## PS 47:2

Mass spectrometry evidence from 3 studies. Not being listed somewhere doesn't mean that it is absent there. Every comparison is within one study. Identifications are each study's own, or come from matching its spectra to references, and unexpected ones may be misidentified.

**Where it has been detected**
- skeletal muscle (Danio rerio): 1 study
- MIA PaCa-2 cells (Homo sapiens): 1 study
- RCC4 cells (Homo sapiens): 1 study